**LTV1 – Protein LTV1, Saccharomyces cerevisiae [P34078]**

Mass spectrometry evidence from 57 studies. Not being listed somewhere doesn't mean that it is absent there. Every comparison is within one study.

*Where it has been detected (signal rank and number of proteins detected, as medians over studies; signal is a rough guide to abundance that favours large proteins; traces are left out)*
* cultured cells; rank 1400 of 3600 (49 studies, middle half 1000 to 1700)

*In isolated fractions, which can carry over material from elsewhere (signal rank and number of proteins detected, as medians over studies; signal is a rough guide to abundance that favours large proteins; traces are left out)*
* cultured cells, soluble fraction; rank 460 of 2700 (1 study)
* cultured cells, chromatin; rank 810 of 4600 (1 study)

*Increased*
* two-compartment scale-down system with glucose gradients vs single well-mixed chemostat [glucose-limited chemostat cultures of Saccharomyces cerevisiae CEN.PK113-7D]: 1.6-fold (n=18)
* 42 °C for 60 min vs 25 °C, Hsf1-depleted Msn2/4-deleted cells [Saccharomyces cerevisiae cells]: 2.3-fold (n=3)
* 42 °C for 30 min vs 25 °C, Hsf1-depleted Msn2/4-deleted cells [Saccharomyces cerevisiae anchor-away strain cells]: 3.2-fold (n=3)
* Hsf1 depletion with Msn2/Msn4 deletion vs control strain, at 42 °C for 30 min [Saccharomyces cerevisiae anchor-away strain cells]: 2.1-fold (n=3)
* 2 h recovery vs YPE growth, wild type [Saccharomyces cerevisiae cells]: 1.8-fold (n=3)
* prior heat shock vs no heat shock, 1 h glucose starvation [haploid Saccharomyces cerevisiae cells grown in SCD medium]: 1.6-fold (n=4)

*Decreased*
* tunicamycin (4 h) vs untreated [wild-type Saccharomyces cerevisiae cells grown in SCD medium]: 2.7-fold (n=4)
* rpn4 deletion vs wild type, both untreated [wild-type Saccharomyces cerevisiae cells grown in SCD medium]: 1.5-fold (n=4)
* desiccated and rehydrated soluble fraction vs total lysate [clarified lysate of Saccharomyces cerevisiae BY4742 cells from log-phase culture]: 2-fold (n=3)
* ethanol vs glucose as carbon source, wild type [Saccharomyces cerevisiae cells]: 1.9-fold (n=4)

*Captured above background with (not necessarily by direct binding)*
* eGFP-Atg8 pull-down (wild-type Ede1) vs untagged control [anti-GFP pull-downs from rapamycin-treated Saccharomyces cerevisiae cells]: 1600-fold (n=4)
* eGFP-Atg8 pull-down (Ede1 AIM mutant) vs untagged control [anti-GFP pull-downs from rapamycin-treated Saccharomyces cerevisiae cells]: 2100-fold (n=4)
* eGFP-Atg8 pull-down vs untagged control [anti-GFP pull-downs from rapamycin-treated Saccharomyces cerevisiae cells]: 53-fold (n=4)
* Pex3-TurboID pull-down vs control without TurboID, both with 100 µM biotin for 3 h [streptavidin pull-downs from Saccharomyces cerevisiae cells overexpressing Pex3 under the TEF1 promoter, grown in YPAD with biotin]: quantified only in Pex3-TurboID (n=3)

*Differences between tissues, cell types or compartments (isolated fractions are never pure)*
* Elo3-isolated ER membranes vs whole cell lysate [Saccharomyces cerevisiae cells expressing Elo3 bait grown in SCD complete medium]: 3.8-fold lower (n=3)
* Rtn1-isolated ER membranes vs whole cell lysate [Saccharomyces cerevisiae cells expressing Rtn1 bait grown in SCD complete medium]: 3.2-fold lower (n=3)

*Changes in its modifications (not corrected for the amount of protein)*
* S281 phosphorylation (P34078): starvation vs exponential growth [Saccharomyces cerevisiae BY4741 cells]: 9.8-fold lower (n=2)
* S459 phosphorylation (P34078): rapamycin for 1 h vs untreated, in npr1 deletion cells [Saccharomyces cerevisiae cells grown in synthetic dextrose complete medium]: 2-fold lower (n=3)
* S460 phosphorylation (P34078): rapamycin for 1 h vs untreated, in npr1 deletion cells [Saccharomyces cerevisiae cells grown in synthetic dextrose complete medium]: 1.8-fold lower (n=3)
* S98 phosphorylation (P34078): rapamycin for 1 h vs untreated, in npr1 deletion cells [Saccharomyces cerevisiae cells grown in synthetic dextrose complete medium]: 2.4-fold higher (n=3)